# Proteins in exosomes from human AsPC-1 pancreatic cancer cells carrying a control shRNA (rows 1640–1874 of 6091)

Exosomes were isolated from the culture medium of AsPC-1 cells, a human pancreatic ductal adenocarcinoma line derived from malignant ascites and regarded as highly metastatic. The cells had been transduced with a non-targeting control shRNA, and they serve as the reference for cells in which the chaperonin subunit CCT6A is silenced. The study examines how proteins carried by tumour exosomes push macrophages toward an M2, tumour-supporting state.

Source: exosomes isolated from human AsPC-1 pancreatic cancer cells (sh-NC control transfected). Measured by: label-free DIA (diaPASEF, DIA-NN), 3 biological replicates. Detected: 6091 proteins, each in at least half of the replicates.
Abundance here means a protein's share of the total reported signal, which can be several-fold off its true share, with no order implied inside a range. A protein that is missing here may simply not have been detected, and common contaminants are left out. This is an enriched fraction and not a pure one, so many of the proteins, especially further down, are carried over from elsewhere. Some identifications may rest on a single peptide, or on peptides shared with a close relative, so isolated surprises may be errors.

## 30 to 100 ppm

| gene name | protein | annotated in |
| --- | --- | --- |
| AAMP | Angio-associated migratory cell protein | cell membrane and cytoplasm |
| ABCB1 | ATP-dependent translocase ABCB1 | cell membrane and apical cell membrane |
| ABCF2 | ATP-binding cassette sub-family F member 2 |  |
| ACAT2 | Acetyl-CoA acetyltransferase, cytosolic | cytoplasm and cytosol |
| ACO2 | Aconitate hydratase, mitochondrial | mitochondrion |
| ACOX1 | Peroxisomal acyl-coenzyme A oxidase 1 | peroxisome |
| ADSS1 | Adenylosuccinate synthetase isozyme 1 | cytoplasm |
| AFDN | Afadin | cell junction and adherens junction |
| AGT | Angiotensinogen | secreted |
| ALDH1A1 | Aldehyde dehydrogenase 1A1 | cytoplasm and cytosol |
| ALDH2 | Aldehyde dehydrogenase, mitochondrial | mitochondrion |
| ANKFY1 | Rabankyrin-5 | cytoplasm and endosome membrane |
| APMAP | Adipocyte plasma membrane-associated protein | membrane |
| ARHGAP45 | Rho GTPase-activating protein 45 | cytoplasm and cell projection |
| ARRDC1 | Arrestin domain-containing protein 1 | cell membrane |
| ATG3 | Ubiquitin-like-conjugating enzyme ATG3 | cytoplasm |
| ATP1A3 | Sodium/potassium-transporting ATPase subunit alpha-3 | cell membrane |
| ATP2A2 | Sarcoplasmic/endoplasmic reticulum calcium ATPase 2 | endoplasmic reticulum and sarcoplasmic reticulum membrane |
| ATP5F1C | ATP synthase F(1) complex subunit gamma, mitochondrial | mitochondrion |
| ATP5ME | ATP synthase F(0) complex subunit e, mitochondrial | mitochondrion |
| ATP6V1D | V-type proton ATPase subunit D | membrane and cytoplasmic vesicle |
| AZGP1 | Zinc-alpha-2-glycoprotein | secreted |
| BAG5 | BAG family molecular chaperone regulator 5 |  |
| BCCIP | BRCA2 and CDKN1A-interacting protein | nucleus and cytoplasm |
| BGN | Biglycan | secreted and extracellular space |
| BHMT | Betaine--homocysteine S-methyltransferase 1 | cytoplasm and cytosol |
| BLMH | Bleomycin hydrolase | cytoplasm and cytoplasmic granule |
| BTF3 | Transcription factor BTF3 | cytoplasm and nucleus |
| C1QBP | Complement component 1 Q subcomponent-binding protein, mitochondrial | mitochondrion and nucleus |
| C4BPB | C4b-binding protein beta chain | secreted |
| CAMP | Cathelicidin antimicrobial peptide | secreted and vesicle |
| CAPN2 | Calpain-2 catalytic subunit | cytoplasm and cell membrane |
| CASKIN2 | Caskin-2 | cytoplasm |
| CC2D1A | Coiled-coil and C2 domain-containing protein 1A | cytoplasm and nucleus |
| CCAR1 | Cell division cycle and apoptosis regulator protein 1 | cytoplasm and perinuclear region |
| CD180 | CD180 antigen | cell membrane |
| CD55 | Complement decay-accelerating factor | cell membrane and secreted |
| CEACAM7 | Cell adhesion molecule CEACAM7 | cell membrane and apical cell membrane |
| CNPY2 | Protein canopy homolog 2 | endoplasmic reticulum |
| CNPY3 | Protein canopy homolog 3 | endoplasmic reticulum |
| CPNE8 | Copine-8 |  |
| CREB1 | Cyclic AMP-responsive element-binding protein 1 | nucleus |
| CST3 | Cystatin-C | secreted |
| CTBP1 | C-terminal-binding protein 1 | cytoplasm and nucleus |
| CTSH | Pro-cathepsin H | lysosome |
| CUL2 | Cullin-2 | nucleus |
| CXCL8 | Interleukin-8 | secreted |
| CYB5B | Cytochrome b5 type B | mitochondrion |
| CYBA | Cytochrome b-245 light chain | cell membrane |
| CYC1 | Cytochrome c1, heme protein, mitochondrial | mitochondrion |
| CYCS | Cytochrome c | mitochondrion |
| DBN1 | Drebrin | cytoplasm and cell projection |
| DCAF8 | DDB1- and CUL4-associated factor 8 | nucleus and cytoplasm |
| DCTN5 | Dynactin subunit 5 | cytoplasm and cytoskeleton |
| DDX18 | ATP-dependent RNA helicase DDX18 | nucleus and nucleolus |
| DIAPH1 | Protein diaphanous homolog 1 | cell membrane and cell projection |
| DNAJB11 | DnaJ homolog subfamily B member 11 | endoplasmic reticulum |
| DRG1 | Developmentally-regulated GTP-binding protein 1 | nucleus and cytoplasm |
| DUSP3 | Dual specificity protein phosphatase 3 | nucleus and cytoplasm |
| DYNC1LI2 | Cytoplasmic dynein 1 light intermediate chain 2 | cytoplasm and cytoskeleton |
| EED | Polycomb protein EED | nucleus and chromosome |
| EEFSEC | Selenocysteine-specific elongation factor | cytoplasm and nucleus |
| EFR3A | Protein EFR3 homolog A | cell membrane and cytoplasm |
| EIF2A | Eukaryotic translation initiation factor 2A |  |
| EIF2B1 | Translation initiation factor eIF2B subunit alpha | cytoplasm and cytosol |
| EIF2B4 | Translation initiation factor eIF2B subunit delta | cytoplasm and cytosol |
| EIF4G2 | Eukaryotic translation initiation factor 4 gamma 2 |  |
| EPS8 | Epidermal growth factor receptor kinase substrate 8 | cytoplasm and cell cortex |
| ERBIN | Erbin | cell junction and hemidesmosome |
| ETFB | Electron transfer flavoprotein subunit beta | mitochondrion |
| EXOC4 | Exocyst complex component 4 | midbody and midbody ring |
| FAM168A | Protein FAM168A |  |
| FAM3C | Protein FAM3C | secreted and cytoplasmic vesicle |
| FIP1L1 | Pre-mRNA 3'-end-processing factor FIP1 | nucleus |
| FLOT2 | Flotillin-2 | cell membrane and membrane |
| FNTA | Protein farnesyltransferase/geranylgeranyltransferase type-1 subunit alpha |  |
| FRYL | Protein furry homolog-like |  |
| GCC2 | GRIP and coiled-coil domain-containing protein 2 | cytoplasm and Golgi |
| GDF15 | Growth/differentiation factor 15 | secreted |
| GDI1 | Rab GDP dissociation inhibitor alpha | cytoplasm and Golgi |
| GFPT1 | Glutamine--fructose-6-phosphate aminotransferase [isomerizing] 1 |  |
| GLRX3 | Glutaredoxin-3 | cytoplasm and cytosol |
| GMFB | Glia maturation factor beta |  |
| GNS | N-acetylglucosamine-6-sulfatase | lysosome |
| GYG2 | Glycogenin-2 | cytoplasm and nucleus |
| GYS1 | Glycogen [starch] synthase, muscle |  |
| HCFC1 | Host cell factor 1 | cytoplasm and nucleus |
| HEBP2 | Heme-binding protein 2 | cytoplasm and mitochondrion |
| HLA-C | HLA class I histocompatibility antigen, C alpha chain | cell membrane and endoplasmic reticulum |
| HMGB3 | High mobility group protein B3 | nucleus and chromosome |
| HNRNPA0 | Heterogeneous nuclear ribonucleoprotein A0 | nucleus |
| HPF1 | Histone PARylation factor 1 | chromosome and nucleus |
| HRAS | GTPase HRas | cell membrane and Golgi |
| HRG | Histidine-rich glycoprotein | secreted |
| HSD17B12 | Very-long-chain 3-oxoacyl-CoA reductase | endoplasmic reticulum |
| IGF2BP2 | Insulin-like growth factor 2 mRNA-binding protein 2 | nucleus and cytoplasm |
| IK | Protein Red | nucleus and nucleoplasm |
| ILKAP | Integrin-linked kinase-associated serine/threonine phosphatase 2C | cytoplasm |
| ITGA2 | Integrin alpha-2 | membrane |
| ITGA3 | Integrin alpha-3 | cell membrane and cell projection |
| KEAP1 | Kelch-like ECH-associated protein 1 | cytoplasm and nucleus |
| KIF15 | Kinesin-like protein KIF15 | cytoplasm and cytoskeleton |
| LAMTOR3 | Ragulator complex protein LAMTOR3 | late endosome membrane |
| LAT2 | Linker for activation of T-cells family member 2 | cell membrane |
| LCAT | Phosphatidylcholine-sterol acyltransferase | secreted |
| LIN7C | Protein lin-7 homolog C | cell membrane and basolateral cell membrane |
| LRG1 | Leucine-rich alpha-2-glycoprotein | secreted |
| LSM5 | U6 snRNA-associated Sm-like protein LSm5 | nucleus |
| MAGED2 | Melanoma-associated antigen D2 |  |
| MAGOH | Protein mago nashi homolog | nucleus and cytoplasm |
| MAN2B1 | Lysosomal alpha-mannosidase | lysosome |
| MAP1S | Microtubule-associated protein 1S | nucleus and cytoplasm |
| MCEMP1 | Mast cell-expressed membrane protein 1 | membrane |
| MCRIP1 | Mapk-regulated corepressor-interacting protein 1 | nucleus and cytoplasm |
| MFAP4 | Microfibril-associated glycoprotein 4 | secreted and extracellular space |
| MGAT1 | Alpha-1,3-mannosyl-glycoprotein 2-beta-N-acetylglucosaminyltransferase | Golgi and cytoplasm |
| MGAT2 | Alpha-1,6-mannosyl-glycoprotein 2-beta-N-acetylglucosaminyltransferase | Golgi |
| MLEC | Malectin | endoplasmic reticulum |
| MMP7 | Matrilysin | secreted and extracellular space |
| MVB12B | Multivesicular body subunit 12B | endosome and late endosome membrane |
| MYO1C | Unconventional myosin-Ic | cytoplasm and nucleus |
| NEU1 | Sialidase-1 | lysosome and cell membrane |
| NFKB1 | Nuclear factor NF-kappa-B p105 subunit | cytoplasm and nucleus |
| NINL | Ninein-like protein | cytoplasm and cytoskeleton |
| NIP7 | 60S ribosome subunit biogenesis protein NIP7 homolog | nucleus and nucleolus |
| NMUR1 | Neuromedin-U receptor 1 | cell membrane |
| NOL10 | Nucleolar protein 10 | nucleus and nucleolus |
| OSBPL8 | Oxysterol-binding protein-related protein 8 | endoplasmic reticulum and nucleus |
| PAF1 | RNA polymerase II-associated factor 1 homolog | nucleus |
| PAM16 | Mitochondrial import inner membrane translocase subunit TIM16 | mitochondrion |
| PCMT1 | Protein-L-isoaspartate(D-aspartate) O-methyltransferase | cytoplasm and cytosol |
| PES1 | Pescadillo homolog | nucleus and nucleolus |
| PFDN5 | Prefoldin subunit 5 | nucleus and cytoplasm |
| PGRMC1 | Membrane-associated progesterone receptor component 1 | microsome membrane and smooth endoplasmic reticulum membrane |
| PI4K2A | Phosphatidylinositol 4-kinase type 2-alpha | Golgi and membrane raft |
| PITPNB | Phosphatidylinositol transfer protein beta isoform | Golgi and endoplasmic reticulum |
| PLEKHF2 | Pleckstrin homology domain-containing family F member 2 | early endosome membrane and endoplasmic reticulum |
| PLIN2 | Perilipin-2 | membrane and lipid droplet |
| PLXNA1 | Plexin-A1 | cell membrane |
| PNN | Pinin | nucleus and cell junction |
| POLR2J | DNA-directed RNA polymerase II subunit RPB11-a | nucleus |
| POLR2L | DNA-directed RNA polymerases I, II, and III subunit RPABC5 | nucleus and nucleolus |
| PPA2 | Inorganic pyrophosphatase 2, mitochondrial | mitochondrion |
| PPIL4 | Peptidyl-prolyl cis-trans isomerase-like 4 | nucleus |
| PPP2R5A | Serine/threonine-protein phosphatase 2A 56 kDa regulatory subunit alpha isoform | cytoplasm and nucleus |
| PRPF38B | Pre-mRNA-splicing factor 38B | nucleus |
| PRPF6 | Pre-mRNA-processing factor 6 | nucleus and nucleoplasm |
| PSMB8 | Proteasome subunit beta type-8 | cytoplasm and nucleus |
| PSMG3 | Proteasome assembly chaperone 3 |  |
| PTGS1 | Prostaglandin G/H synthase 1 | microsome membrane and endoplasmic reticulum |
| PTK2B | Protein-tyrosine kinase 2-beta | cytoplasm and perinuclear region |
| PTPN18 | Tyrosine-protein phosphatase non-receptor type 18 | nucleus and cytoplasm |
| PTPRA | Receptor-type tyrosine-protein phosphatase alpha | cell membrane and cell junction |
| PYCR3 | Pyrroline-5-carboxylate reductase 3 | cytoplasm |
| QKI | KH domain-containing RNA-binding protein QKI | nucleus and cytoplasm |
| RAB23 | Ras-related protein Rab-23 | cell membrane and cytoplasm |
| RAB3D | Ras-related protein Rab-3D | cell membrane |
| RAB4B | Ras-related protein Rab-4B | cell membrane and early endosome membrane |
| RAE1 | mRNA export factor RAE1 | cytoplasm and nucleus |
| REPS1 | RalBP1-associated Eps domain-containing protein 1 | membrane and clathrin-coated pit |
| RHOF | Rho-related GTP-binding protein RhoF | cell membrane and cytoplasm |
| RIT1 | GTP-binding protein Rit1 | cell membrane |
| RNF114 | E3 ubiquitin-protein ligase RNF114 | cytoplasm and nucleus |
| RNF126 | E3 ubiquitin-protein ligase RNF126 | cytoplasm and nucleus |
| RPA1 | Replication protein A 70 kDa DNA-binding subunit | nucleus and pml body |
| RPA3 | Replication protein A 14 kDa subunit | nucleus |
| RPL37 | Large ribosomal subunit protein eL37 | cytoplasm |
| RPN2 | Dolichyl-diphosphooligosaccharide--protein glycosyltransferase subunit 2 | endoplasmic reticulum |
| RPS28 | Small ribosomal subunit protein eS28 | cytoplasm and cytosol |
| RPS6KA3 | Ribosomal protein S6 kinase alpha-3 | nucleus and cytoplasm |
| RRBP1 | Ribosome-binding protein 1 | endoplasmic reticulum |
| RTRAF | RNA transcription, translation and transport factor protein | nucleus and cytoplasm |
| SAMD1 | Sterile alpha motif domain-containing protein 1 | nucleus and chromosome |
| SDF2L1 | Stromal cell-derived factor 2-like protein 1 | endoplasmic reticulum |
| SEC23B | Protein transport protein Sec23B | cytoplasmic vesicle and copii-coated vesicle membrane |
| SERPINB1 | Leukocyte elastase inhibitor | secreted and cytoplasm |
| SERPINB6 | Serpin B6 | cytoplasm |
| SETD3 | Actin-histidine N-methyltransferase | cytoplasm and nucleus |
| SETD9 | SET domain-containing protein 9 |  |
| SF3A2 | Splicing factor 3A subunit 2 | nucleus |
| SF3B4 | Splicing factor 3B subunit 4 | nucleus |
| SF3B5 | Splicing factor 3B subunit 5 | nucleus |
| SLC15A4 | Solute carrier family 15 member 4 | lysosome and endosome membrane |
| SLC20A2 | Sodium-dependent phosphate transporter 2 | cell membrane and apical cell membrane |
| SLC2A9 | Solute carrier family 2, facilitated glucose transporter member 9 | cell membrane and basolateral cell membrane |
| SLC38A2 | Sodium-coupled neutral amino acid symporter 2 | cell membrane |
| SLC39A10 | Zinc transporter ZIP10 | cell membrane and apical cell membrane |
| SLPI | Antileukoproteinase | secreted |
| SLTM | SAFB-like transcription modulator | nucleus |
| SMC4 | Structural maintenance of chromosomes protein 4 | nucleus and cytoplasm |
| SMU1 | WD40 repeat-containing protein SMU1 | cytoplasm and nucleus |
| SNRPA1 | U2 small nuclear ribonucleoprotein A' | nucleus |
| SNRPB2 | U2 small nuclear ribonucleoprotein B'' | nucleus |
| SNX24 | Sorting nexin-24 | cytoplasmic vesicle membrane |
| SNX33 | Sorting nexin-33 | cytoplasm and cytosol |
| SORBS2 | Sorbin and SH3 domain-containing protein 2 | cytoplasm and perinuclear region |
| SPI1 | Transcription factor PU.1 | nucleus |
| SRP19 | Signal recognition particle 19 kDa protein | cytoplasm and nucleus |
| SRPK1 | SRSF protein kinase 1 | cytoplasm and nucleus |
| STRN3 | Striatin-3 | cytoplasm and membrane |
| STT3A | Dolichyl-diphosphooligosaccharide--protein glycosyltransferase subunit STT3A | endoplasmic reticulum |
| SYPL1 | Synaptophysin-like protein 1 | cytoplasmic vesicle membrane and melanosome |
| TAF15 | TATA-binding protein-associated factor 2N | nucleus and cytoplasm |
| TAPBP | Tapasin | endoplasmic reticulum |
| TBC1D15 | TBC1 domain family member 15 | cytoplasm |
| TCIRG1 | V-type proton ATPase 116 kDa subunit a 3 | membrane |
| THBS4 | Thrombospondin-4 | endoplasmic reticulum and sarcoplasmic reticulum |
| THOC5 | THO complex subunit 5 | nucleus and cytoplasm |
| TIMP2 | Metalloproteinase inhibitor 2 | secreted |
| TIPRL | TIP41-like protein | cytoplasm |
| TNFAIP3 | Tumor necrosis factor alpha-induced protein 3 | cytoplasm and nucleus |
| TP53RK | EKC/KEOPS complex subunit TP53RK | cytoplasm and nucleus |
| TRAPPC3 | Trafficking protein particle complex subunit 3 | Golgi and endoplasmic reticulum |
| TRMT13 | tRNA:m(4)X modification enzyme TRM13 homolog |  |
| UBA52 | Ubiquitin-ribosomal protein eL40 fusion protein | cytoplasm and nucleus |
| UBA7 | Ubiquitin-like modifier-activating enzyme 7 | cytoplasm and nucleus |
| UBXN1 | UBX domain-containing protein 1 | cytoplasm |
| UFC1 | Ubiquitin-fold modifier-conjugating enzyme 1 |  |
| UGDH | UDP-glucose 6-dehydrogenase |  |
| UNC13D | Protein unc-13 homolog D | cytoplasm and membrane |
| USP9X | Ubiquitin carboxyl-terminal hydrolase 9X | cytoplasm and cytosol |
| UTP18 | U3 small nucleolar RNA-associated protein 18 homolog | nucleus and nucleolus |
| VCAN | Versican core protein | secreted and extracellular space |
| VPS11 | Vacuolar protein sorting-associated protein 11 homolog | endosome and late endosome membrane |
| VPS16 | Vacuolar protein sorting-associated protein 16 homolog | late endosome membrane and lysosome |
| VPS37C | Vacuolar protein sorting-associated protein 37C | late endosome membrane |
| VPS41 | Vacuolar protein sorting-associated protein 41 homolog | endosome membrane and late endosome membrane |
| WAS | Actin nucleation-promoting factor WAS | cytoplasm and cytoskeleton |
| WDR11 | WD repeat-containing protein 11 | cytoplasm and cytoskeleton |
| WDR77 | Methylosome protein WDR77 | nucleus and cytoplasm |
| XPO7 | Exportin-7 | cytoplasm and nucleus |
| XPOT | Exportin-T | nucleus and cytoplasm |
| YKT6 | Synaptobrevin homolog YKT6 | cytoplasm and cytosol |
| YTHDC1 | YTH domain-containing protein 1 | nucleus |
| ZZEF1 | Zinc finger ZZ-type and EF-hand domain-containing protein 1 |  |